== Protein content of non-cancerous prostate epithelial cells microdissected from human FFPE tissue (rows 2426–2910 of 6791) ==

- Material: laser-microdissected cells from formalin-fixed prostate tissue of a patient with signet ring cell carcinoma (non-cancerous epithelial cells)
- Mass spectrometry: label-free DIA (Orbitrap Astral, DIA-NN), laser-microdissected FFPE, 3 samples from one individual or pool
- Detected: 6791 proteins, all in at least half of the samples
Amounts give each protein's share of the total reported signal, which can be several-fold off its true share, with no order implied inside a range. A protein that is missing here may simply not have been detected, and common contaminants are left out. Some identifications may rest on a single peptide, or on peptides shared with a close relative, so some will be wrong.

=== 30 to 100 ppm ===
AAAS (Aladin); AAK1 (AP2-associated protein kinase 1); AARS2 (Alanine--tRNA ligase, mitochondrial); ABCB6 (ATP-binding cassette sub-family B member 6); ABCB7 (Iron-sulfur clusters transporter ABCB7, mitochondrial); ABCC3 (ATP-binding cassette sub-family C member 3); ABCE1 (ATP-binding cassette sub-family E member 1); ABHD12 (Lysophosphatidylserine lipase ABHD12); ABLIM1 (Actin-binding LIM protein 1); ABO (Histo-blood group ABO system transferase); ABRACL (Costars family protein ABRACL); ACOT8 (Acyl-coenzyme A thioesterase 8); ACTA1 (Actin, alpha skeletal muscle); ADGB (Androglobin); ADNP (Activity-dependent neuroprotector homeobox protein); AGR3 (Anterior gradient protein 3); AGTRAP (Type-1 angiotensin II receptor-associated protein); AHCTF1 (Protein ELYS); AKAP10 (A-kinase anchor protein 10, mitochondrial); AKAP9 (A-kinase anchor protein 9); ALDH1A3 (Retinaldehyde dehydrogenase 3); ALDH1B1 (Aldehyde dehydrogenase X, mitochondrial); AMPD2 (AMP deaminase 2); ANKDD1A (Ankyrin repeat and death domain-containing protein 1A); ANKFY1 (Rabankyrin-5).
ANO1 (Anoctamin-1); ANTXR2 (Anthrax toxin receptor 2); AP1M1 (AP-1 complex subunit mu-1); AP1S1 (AP-1 complex subunit sigma-1A); APOBEC3G (DNA dC->dU-editing enzyme APOBEC-3G); APOE (Apolipoprotein E); ARAF (Serine/threonine-protein kinase A-Raf); ARFGEF3 (Brefeldin A-inhibited guanine nucleotide-exchange protein 3); ARFIP2 (Arfaptin-2); ARHGAP18 (Rho GTPase-activating protein 18); ARHGAP8 (Rho GTPase-activating protein 8); ARHGEF16 (Rho guanine nucleotide exchange factor 16); ARID1A (AT-rich interactive domain-containing protein 1A); ARMCX2 (Armadillo repeat-containing X-linked protein 2); ARPIN (Arpin); ARRB1 (Beta-arrestin-1); ASCC2 (Activating signal cointegrator 1 complex subunit 2); ASH2L (Set1/Ash2 histone methyltransferase complex subunit ASH2); ATG3 (Ubiquitin-like-conjugating enzyme ATG3); ATG4B (Cysteine protease ATG4B); ATOX1 (Copper transport protein ATOX1); ATXN2L (Ataxin-2-like protein); AVL9 (Late secretory pathway protein AVL9 homolog); B4GALT5 (Beta-1,4-galactosyltransferase 5); BAX (Apoptosis regulator BAX).
BCAM (Basal cell adhesion molecule); BCKDHB (2-oxoisovalerate dehydrogenase subunit beta, mitochondrial); BCKDK (Branched-chain alpha-ketoacid dehydrogenase kinase); BIN3 (Bridging integrator 3); BNIP1 (Vesicle transport protein SEC20); BNIP3L (BCL2/adenovirus E1B 19 kDa protein-interacting protein 3-like); BOLA2 (BolA-like protein 2); BRI3BP (BRI3-binding protein); BRK1 (Protein BRICK1); BSDC1 (BSD domain-containing protein 1); C17orf75 (Protein Njmu-R1); C19orf53 (Leydig cell tumor 10 kDa protein homolog); C1D (Nuclear nucleic acid-binding protein C1D); CA4 (Carbonic anhydrase 4); CAB39L (Calcium-binding protein 39-like); CAMK1 (Calcium/calmodulin-dependent protein kinase type 1); CAPN5 (Calpain-5); CBX5 (Chromobox protein homolog 5); CCNK (Cyclin-K); CD2BP2 (CD2 antigen cytoplasmic tail-binding protein 2); CDS2 (Phosphatidate cytidylyltransferase 2); CERT1 (Ceramide transfer protein); CETN2 (Centrin-2); CHCHD4 (Mitochondrial intermembrane space import and assembly protein 40); CHERP (Calcium homeostasis endoplasmic reticulum protein).
CHMP1A (Charged multivesicular body protein 1a); CHPF (Chondroitin sulfate synthase 2); CKAP5 (Cytoskeleton-associated protein 5); CLNS1A (Methylosome subunit pICln); CLPB (Mitochondrial disaggregase); CMTM4 (CKLF-like MARVEL transmembrane domain-containing protein 4); CNOT1 (CCR4-NOT transcription complex subunit 1); CNPY3 (Protein canopy homolog 3); COA6 (Cytochrome c oxidase assembly factor 6 homolog); COBLL1 (Cordon-bleu protein-like 1); COL14A1 (Collagen alpha-1(XIV) chain); COL4A5 (Collagen alpha-5(IV) chain); COL5A2 (Collagen alpha-2(V) chain); COQ6 (Ubiquinone biosynthesis monooxygenase COQ6, mitochondrial); COQ9 (Ubiquinone biosynthesis protein COQ9, mitochondrial); CORO1A (Coronin-1A); CORO1C (Coronin-1C); CORO2A (Coronin-2A); COX7A2L (Cytochrome c oxidase subunit 7A2-like, mitochondrial); CPEB2 (Cytoplasmic polyadenylation element-binding protein 2); CPSF1 (Cleavage and polyadenylation specificity factor subunit 1); CPSF2 (Cleavage and polyadenylation specificity factor subunit 2); CPSF3 (Cleavage and polyadenylation specificity factor subunit 3); CREB1 (Cyclic AMP-responsive element-binding protein 1); CRELD1 (Protein disulfide isomerase CRELD1).
CRK (Adapter molecule crk); CROT (Peroxisomal carnitine O-octanoyltransferase); CSNK2A2 (Casein kinase II subunit alpha'); CTPS2 (CTP synthase 2); CTR9 (RNA polymerase-associated protein CTR9 homolog); CTSL (Procathepsin L); CUX1 (Protein CASP); CYB561 (Transmembrane ascorbate-dependent reductase CYB561); CYP4X1 (Cytochrome P450 4X1); CYP51A1 (Lanosterol 14-alpha demethylase); CZIB (CXXC motif containing zinc binding protein); DAP3 (Small ribosomal subunit protein mS29); DAZAP1 (DAZ-associated protein 1); DBR1 (Lariat debranching enzyme); DCAF7 (DDB1- and CUL4-associated factor 7); DCTPP1 (dCTP pyrophosphatase 1); DDX19A (ATP-dependent RNA helicase DDX19A); DDX3Y (ATP-dependent RNA helicase DDX3Y); DENND2D (DENN domain-containing protein 2D); DEPTOR (DEP domain-containing mTOR-interacting protein); DHX29 (ATP-dependent RNA helicase DHX29); DHX30 (ATP-dependent RNA helicase DHX30); DIAPH2 (Protein diaphanous homolog 2); DIP2A (Disco-interacting protein 2 homolog A); DMAC2L (ATP synthase subunit s, mitochondrial).
DNAJA1 (DnaJ homolog subfamily A member 1); DNAJA3 (DnaJ homolog subfamily A member 3, mitochondrial); DNAJB2 (DnaJ homolog subfamily B member 2); DNAJC7 (DnaJ homolog subfamily C member 7); DNAJC9 (DnaJ homolog subfamily C member 9); DPH2 (2-(3-amino-3-carboxypropyl)histidine synthase subunit 2); DRG1 (Developmentally-regulated GTP-binding protein 1); DTNB (Dystrobrevin beta); DUOX1 (Dual oxidase 1); DYNC1LI2 (Cytoplasmic dynein 1 light intermediate chain 2); EBP (3-beta-hydroxysteroid-Delta(8),Delta(7)-isomerase); EDC4 (Enhancer of mRNA-decapping protein 4); EEA1 (Early endosome antigen 1); EIF2B1 (Translation initiation factor eIF2B subunit alpha); ELMO3 (Engulfment and cell motility protein 3); ELOVL5 (Very long chain fatty acid elongase 5); ELP3 (Elongator complex protein 3); EMC4 (ER membrane protein complex subunit 4); EMC7 (Endoplasmic reticulum membrane protein complex subunit 7); EMILIN3 (EMILIN-3); ENPP4 (Bis(5'-adenosyl)-triphosphatase ENPP4); ENTPD5 (Nucleoside diphosphate phosphatase ENTPD5); ENY2 (Transcription and mRNA export factor ENY2); EPCAM (Epithelial cell adhesion molecule); ESRP1 (Epithelial splicing regulatory protein 1).
F2 (Prothrombin); FAHD2A (Oxaloacetate tautomerase FAHD2A, mitochondrial); FAM162A (Protein FAM162A); FAM169A (Soluble lamin-associated protein of 75 kDa); FAM177A1 (Protein FAM177A1); FARP1 (FERM, ARHGEF and pleckstrin domain-containing protein 1); FARP2 (FERM, ARHGEF and pleckstrin domain-containing protein 2); FBXO22 (F-box only protein 22); FERMT2 (Fermitin family homolog 2); FGG (Fibrinogen gamma chain); FIP1L1 (Pre-mRNA 3'-end-processing factor FIP1); FKBP15 (FK506-binding protein 15); FKBP9 (Peptidyl-prolyl cis-trans isomerase FKBP9); FNTA (Protein farnesyltransferase/geranylgeranyltransferase type-1 subunit alpha); FTSJ3 (pre-rRNA 2'-O-ribose RNA methyltransferase FTSJ3); FYCO1 (FYVE and coiled-coil domain-containing protein 1); GADD45GIP1 (Large ribosomal subunit protein mL64); GALNS (N-acetylgalactosamine-6-sulfatase); GALNT12 (Polypeptide N-acetylgalactosaminyltransferase 12); GALNT3 (Polypeptide N-acetylgalactosaminyltransferase 3); GAMT (Guanidinoacetate N-methyltransferase); GARS1 (Glycine--tRNA ligase); GATD1 (Glutamine amidotransferase-like class 1 domain-containing protein 1); GBA1 (Lysosomal acid glucosylceramidase); GCC1 (GRIP and coiled-coil domain-containing protein 1).
GET4 (Golgi to ER traffic protein 4 homolog); GGH (Gamma-glutamyl hydrolase); GHITM (Growth hormone-inducible transmembrane protein); GIPC1 (PDZ domain-containing protein GIPC1); GIT1 (ARF GTPase-activating protein GIT1); GLT8D1 (Glycosyltransferase 8 domain-containing protein 1); GLTP (Glycolipid transfer protein); GNG10 (Guanine nucleotide-binding protein G(I)/G(S)/G(O) subunit gamma-10); GOLGA1 (Golgin subfamily A member 1); GOLT1B (Vesicle transport protein GOT1B); GOPC (Golgi-associated PDZ and coiled-coil motif-containing protein); GPR108 (Protein GPR108); GRHL2 (Grainyhead-like protein 2 homolog); GRK2 (Beta-adrenergic receptor kinase 1); GTPBP4 (GTP-binding protein 4); HACD2 (Very-long-chain (3R)-3-hydroxyacyl-CoA dehydratase 2); HACD3 (Very-long-chain (3R)-3-hydroxyacyl-CoA dehydratase 3); HAX1 (HCLS1-associated protein X-1); HCFC1 (Host cell factor 1); HDDC3 (Guanosine-3',5'-bis(diphosphate) 3'-pyrophosphohydrolase MESH1); HEXIM1 (Protein HEXIM1); HKDC1 (Hexokinase HKDC1); HLA-DRB1 (HLA class II histocompatibility antigen, DRB1 beta chain); HMGCS1 (Hydroxymethylglutaryl-CoA synthase, cytoplasmic); HPCAL1 (Hippocalcin-like protein 1).
HS2ST1 (Heparan sulfate 2-O-sulfotransferase 1); HSBP1 (Heat shock factor-binding protein 1); HSCB (Iron-sulfur cluster co-chaperone protein HscB); HSPB6 (Heat shock protein beta-6); HSPH1 (Heat shock protein 105 kDa); HTATIP2 (Protein HTATIP2); HTATSF1 (17S U2 SnRNP complex component HTATSF1); HTRA2 (Serine protease HTRA2, mitochondrial); IBA57 (Iron-sulfur cluster assembly factor IBA57, mitochondrial); IDUA (Alpha-L-iduronidase); IER3IP1 (Immediate early response 3-interacting protein 1); IL16 (Pro-interleukin-16); IMPDH1 (Inosine-5'-monophosphate dehydrogenase 1); INTS11 (Integrator complex subunit 11); IRAK4 (Interleukin-1 receptor-associated kinase 4); ITPR1 (Inositol 1,4,5-trisphosphate-gated calcium channel ITPR1); KDM1A (Lysine-specific histone demethylase 1A); KDM5A (Isoform of P29375, Lysine demethylase 5A); KDSR (3-ketodihydrosphingosine reductase); KIF1A (Kinesin-like protein KIF1A); KIF5C (Kinesin heavy chain isoform 5C); KLC4 (Kinesin light chain 4); KLK2 (Kallikrein-2); KPNA1 (Importin subunit alpha-5); KYAT1 (Kynurenine--oxoglutarate transaminase 1).
LACTB (Serine beta-lactamase-like protein LACTB, mitochondrial); LARS2 (Leucine--tRNA ligase, mitochondrial); LIMS1 (LIM and senescent cell antigen-like-containing domain protein 1); LITAF (Lipopolysaccharide-induced tumor necrosis factor-alpha factor); LMAN2L (VIP36-like protein); LRPAP1 (Alpha-2-macroglobulin receptor-associated protein); LRRK1 (Leucine-rich repeat serine/threonine-protein kinase 1); LSM14A (Protein LSM14 homolog A); LSM4 (U6 snRNA-associated Sm-like protein LSm4); LTBP4 (Latent-transforming growth factor beta-binding protein 4); LXN (Latexin); M6PR (Cation-dependent mannose-6-phosphate receptor); MACROD1 (ADP-ribose glycohydrolase MACROD1); MAN1C1 (Mannosyl-oligosaccharide 1,2-alpha-mannosidase IC); MAN2C1 (Alpha-mannosidase 2C1); MAP2K6 (Dual specificity mitogen-activated protein kinase kinase 6); MAPRE2 (Microtubule-associated protein RP/EB family member 2); MAPRE3 (Microtubule-associated protein RP/EB family member 3); METAP1 (Methionine aminopeptidase 1); METTL3 (N(6)-adenosine-methyltransferase catalytic subunit METTL3); MFAP1 (Microfibrillar-associated protein 1); MFSD6 (Major facilitator superfamily domain-containing protein 6); MGAT2 (Alpha-1,6-mannosyl-glycoprotein 2-beta-N-acetylglucosaminyltransferase); MICAL1 ([F-actin]-monooxygenase MICAL1); MLH1 (DNA mismatch repair protein Mlh1).
MME (Neprilysin); MOCS2 (Molybdopterin synthase sulfur carrier subunit); MPP7 (MAGUK p55 subfamily member 7); MPRIP (Myosin phosphatase Rho-interacting protein); MRPL10 (Large ribosomal subunit protein uL10m); MRPL15 (Large ribosomal subunit protein uL15m); MRPL20 (Large ribosomal subunit protein bL20m); MRPL24 (Large ribosomal subunit protein uL24m); MRPL39 (Large ribosomal subunit protein mL39); MRPL4 (Large ribosomal subunit protein uL4m); MRPL47 (Large ribosomal subunit protein uL29m); MRPL49 (Large ribosomal subunit protein mL49); MRPL9 (Large ribosomal subunit protein bL9m); MRPS10 (Small ribosomal subunit protein uS10m); MRPS31 (Small ribosomal subunit protein mS31); MRPS7 (Small ribosomal subunit protein uS7m); MRTO4 (mRNA turnover protein 4 homolog); MSH2 (DNA mismatch repair protein Msh2); MTX1 (Metaxin-1); MVD (Diphosphomevalonate decarboxylase); MVK (Mevalonate kinase); MYO5B (Unconventional myosin-Vb); NADK2 (NAD kinase 2, mitochondrial); NBAS (NBAS subunit of NRZ tethering complex); NCEH1 (Neutral cholesterol ester hydrolase 1).
NCOA5 (Nuclear receptor coactivator 5); NDUFA8 (NADH dehydrogenase [ubiquinone] 1 alpha subcomplex subunit 8); NDUFB9 (NADH dehydrogenase [ubiquinone] 1 beta subcomplex subunit 9); NECTIN2 (Nectin-2); NEK7 (Serine/threonine-protein kinase Nek7); NEK9 (Serine/threonine-protein kinase Nek9); NELFA (Negative elongation factor A); NELFB (Negative elongation factor B); NEU1 (Sialidase-1); NFIB (Nuclear factor 1 B-type); NFKB1 (Nuclear factor NF-kappa-B p105 subunit); NFKBIA (NF-kappa-B inhibitor alpha); NFS1 (Cysteine desulfurase); NHERF2 (Na(+)/H(+) exchange regulatory cofactor NHE-RF2); NHSL3 (NHS-like protein 3); NIPSNAP3A (Protein NipSnap homolog 3A); NMRAL1 (NmrA-like family domain-containing protein 1); NOL3 (Nucleolar protein 3); NQO1 (NAD(P)H dehydrogenase [quinone] 1); NT5C (5'(3')-deoxyribonucleotidase, cytosolic type); NT5DC1 (5'-nucleotidase domain-containing protein 1); NTF3 (Neurotrophin-3); NUDT5 (ADP-sugar pyrophosphatase); NUP133 (Nuclear pore complex protein Nup133); NUP153 (Nuclear pore complex protein Nup153).
NUP155 (Nuclear pore complex protein Nup155); NUP160 (Nuclear pore complex protein Nup160); NUP214 (Nuclear pore complex protein Nup214); NUP43 (Nucleoporin Nup43); NUP54 (Nucleoporin p54); NUP58 (Nucleoporin p58/p45); NUP85 (Nuclear pore complex protein Nup85); OCRL (Inositol polyphosphate 5-phosphatase OCRL); OGT (UDP-N-acetylglucosamine--peptide N-acetylglucosaminyltransferase 110 kDa subunit); OLFML1 (Olfactomedin-like protein 1); ORM2 (Alpha-1-acid glycoprotein 2); OS9 (Protein OS-9); OSGEP (tRNA N6-adenosine threonylcarbamoyltransferase); OXA1L (Mitochondrial inner membrane protein OXA1L); PAF1 (RNA polymerase II-associated factor 1 homolog); PAIP1 (Polyadenylate-binding protein-interacting protein 1); PAK2 (Serine/threonine-protein kinase PAK 2); PALM (Paralemmin-1); PALM3 (Paralemmin-3); PARP12 (Protein mono-ADP-ribosyltransferase PARP12); PBDC1 (Protein PBDC1); PBRM1 (Protein polybromo-1); PCDHB2 (Protocadherin beta-2); PDE12 (2',5'-phosphodiesterase 12); PDE4DIP (Myomegalin).
PDF (Peptide deformylase, mitochondrial); PDK3 ([Pyruvate dehydrogenase (acetyl-transferring)] kinase isozyme 3, mitochondrial); PDK4 ([Pyruvate dehydrogenase (acetyl-transferring)] kinase isozyme 4, mitochondrial); PDS5B (Sister chromatid cohesion protein PDS5 homolog B); PDXP (Chronophin); PEX19 (Peroxisomal biogenesis factor 19); PFAS (Phosphoribosylformylglycinamidine synthase); PFDN2 (Prefoldin subunit 2); PFKFB2 (6-phosphofructo-2-kinase/fructose-2,6-bisphosphatase 2); PFKP (ATP-dependent 6-phosphofructokinase, platelet type); PGK2 (Phosphoglycerate kinase 2); PHKB (Phosphorylase b kinase regulatory subunit beta); PHKG2 (Phosphorylase b kinase gamma catalytic chain, liver/testis isoform); PITPNA (Phosphatidylinositol transfer protein alpha isoform); PKN2 (Serine/threonine-protein kinase N2); PLBD2 (Putative phospholipase B-like 2); PLRG1 (Pleiotropic regulator 1); PM20D2 (Xaa-Arg dipeptidase); POGLUT3 (Protein O-glucosyltransferase 3); POLR2A (DNA-directed RNA polymerase II subunit RPB1); POLR2L (DNA-directed RNA polymerases I, II, and III subunit RPABC5); POTEI (POTE ankyrin domain family member I); PPFIBP2 (Liprin-beta-2); PPID (Peptidyl-prolyl cis-trans isomerase D); PPIL1 (Peptidyl-prolyl cis-trans isomerase-like 1).
PPIL3 (Peptidyl-prolyl cis-trans isomerase-like 3); PPIL4 (Peptidyl-prolyl cis-trans isomerase-like 4); PPP2R5D (Serine/threonine-protein phosphatase 2A 56 kDa regulatory subunit delta isoform); PPP6R2 (Serine/threonine-protein phosphatase 6 regulatory subunit 2); PRPF3 (U4/U6 small nuclear ribonucleoprotein Prp3); PRPF6 (Pre-mRNA-processing factor 6); PRPS1 (Ribose-phosphate pyrophosphokinase 1); PTGES2 (Prostaglandin E synthase 2); PTK7 (Inactive tyrosine-protein kinase 7); PTMA (Prothymosin alpha); PTPN6 (Tyrosine-protein phosphatase non-receptor type 6); PURB (Transcriptional regulator protein Pur-beta); PXMP2 (Peroxisomal membrane protein 2); PYCR3 (Pyrroline-5-carboxylate reductase 3); QNG1 (Queuosine 5'-phosphate N-glycosylase/hydrolase); QSOX1 (Sulfhydryl oxidase 1); RAB23 (Ras-related protein Rab-23); RABEP1 (Rab GTPase-binding effector protein 1); RABGGTB (Geranylgeranyl transferase type-2 subunit beta); RANBP3 (Ran-binding protein 3); REPS2 (RalBP1-associated Eps domain-containing protein 2); RFC5 (Replication factor C subunit 5); RHBDD2 (Rhomboid domain-containing protein 2); RHPN2 (Rhophilin-2); RIC8A (Chaperone Ric-8A).
RNF114 (E3 ubiquitin-protein ligase RNF114); RNF40 (E3 ubiquitin-protein ligase BRE1B); RPA3 (Replication protein A 14 kDa subunit); RPL32 (Large ribosomal subunit protein eL32); RPS6KA5 (Ribosomal protein S6 kinase alpha-5); RRM2B (Ribonucleoside-diphosphate reductase subunit M2 B); RTN3 (Reticulon-3); RUFY2 (RUN and FYVE domain-containing protein 2); S100A13 (Protein S100-A13); S100P (Protein S100-P); SAFB2 (Scaffold attachment factor B2); SCAMP2 (Secretory carrier-associated membrane protein 2); SCLY (Selenocysteine lyase); SDF2L1 (Stromal cell-derived factor 2-like protein 1); SELENOT (Thioredoxin reductase-like selenoprotein T); SEPTIN10 (Septin-10); SERINC5 (Serine incorporator 5); SFXN2 (Sideroflexin-2); SHFL (Shiftless antiviral inhibitor of ribosomal frameshifting protein); SIDT1 (SID1 transmembrane family member 1); SIN3A (Paired amphipathic helix protein Sin3a); SLC2A5 (Solute carrier family 2, facilitated glucose transporter member 5); SLC30A9 (Proton-coupled zinc antiporter SLC30A9, mitochondrial); SLC33A1 (Acetyl-coenzyme A transporter 1); SLC35B3 (Adenosine 3'-phospho 5'-phosphosulfate transporter 2).
SLC9A1 (Sodium/hydrogen exchanger 1); SMAP1 (Stromal membrane-associated protein 1); SNCG (Gamma-synuclein); SNX17 (Sorting nexin-17); SOAT1 (Sterol O-acyltransferase 1); SP100 (Nuclear autoantigen Sp-100); SPAG9 (C-Jun-amino-terminal kinase-interacting protein 4); SPRYD7 (SPRY domain-containing protein 7); SPTBN2 (Spectrin beta chain, non-erythrocytic 2); SPTLC1 (Serine palmitoyltransferase 1); SRM (Spermidine synthase); SRP19 (Signal recognition particle 19 kDa protein); STAG2 (Cohesin subunit SA-2); STAT6 (Signal transducer and activator of transcription 6); STK26 (Serine/threonine-protein kinase 26); STXBP3 (Syntaxin-binding protein 3); SYS1 (Protein SYS1 homolog); TAP1 (Antigen peptide transporter 1); TARS2 (Threonine--tRNA ligase, mitochondrial); TBC1D23 (TBC1 domain family member 23); TBC1D24 (TBC1 domain family member 24); TBC1D9B (TBC1 domain family member 9B); TBCB (Tubulin-folding cofactor B); TBCD (Tubulin-specific chaperone D); TBL1XR1 (F-box-like/WD repeat-containing protein TBL1XR1).
TBX3 (T-box transcription factor TBX3); TCEAL3 (Transcription elongation factor A protein-like 3); TCIRG1 (V-type proton ATPase 116 kDa subunit a 3); TIA1 (Cytotoxic granule associated RNA binding protein TIA1); TJP3 (Tight junction protein ZO-3); TK2 (Thymidine kinase 2, mitochondrial); TMEM192 (Transmembrane protein 192); TMT1A (Thiol S-methyltransferase TMT1A); TOM1 (Target of Myb1 membrane trafficking protein); TOMM34 (Mitochondrial import receptor subunit TOM34); TOMM5 (Mitochondrial import receptor subunit TOM5 homolog); TRERF1 (Transcriptional-regulating factor 1); TRIM21 (E3 ubiquitin-protein ligase TRIM21); TRIM29 (Tripartite motif-containing protein 29); TRIP11 (Thyroid receptor-interacting protein 11); TRPM7 (Transient receptor potential cation channel subfamily M member 7); TSFM (Elongation factor Ts, mitochondrial); TSPAN15 (Tetraspanin-15); TSPAN8 (Tetraspanin-8); TTN (Titin); TWF2 (Twinfilin-2); TXLNA (Alpha-taxilin); TYMP (Thymidine phosphorylase); UBE2K (Ubiquitin-conjugating enzyme E2 K); UBE4A (Ubiquitin conjugation factor E4 A).
UBXN4 (UBX domain-containing protein 4); UEVLD (Ubiquitin-conjugating enzyme E2 variant 3); UFD1 (Ubiquitin recognition factor in ER-associated degradation protein 1); UFSP2 (Ufm1-specific protease 2); UNC13B (Protein unc-13 homolog B); UQCR10 (Cytochrome b-c1 complex subunit 9); USE1 (Vesicle transport protein USE1); USP10 (Ubiquitin carboxyl-terminal hydrolase 10); VAC14 (Protein VAC14 homolog); VDAC3 (Non-selective voltage-gated ion channel VDAC3); VMA12 (Vacuolar ATPase assembly protein VMA12); VPS18 (Vacuolar protein sorting-associated protein 18 homolog); VPS25 (Vacuolar protein-sorting-associated protein 25); VPS45 (Vacuolar protein sorting-associated protein 45); VPS51 (Vacuolar protein sorting-associated protein 51 homolog); VPS52 (Vacuolar protein sorting-associated protein 52 homolog); VPS53 (Vacuolar protein sorting-associated protein 53 homolog); VTI1B (Vesicle transport through interaction with t-SNAREs homolog 1B); VWA8 (von Willebrand factor A domain-containing protein 8); WASH3P/WASH2P (Putative WAS protein family homolog 3); WDR82 (WD repeat-containing protein 82); WIPI1 (WD repeat domain phosphoinositide-interacting protein 1); WWC3 (Protein WWC3); XAB2 (Pre-mRNA-splicing factor SYF1); XPO4 (Exportin-4).
XPOT (Exportin-T); XRN1 (5'-3' exoribonuclease 1); YIF1A (Protein YIF1A); YIPF3 (Protein YIPF3); ZC3H11A (Zinc finger CCCH domain-containing protein 11A); ZC3H15 (Zinc finger CCCH domain-containing protein 15); ZC3H18 (Zinc finger CCCH domain-containing protein 18); ZDHHC20 (Palmitoyltransferase ZDHHC20); ZFYVE19 (Abscission/NoCut checkpoint regulator); ZNF512 (Zinc finger protein 512).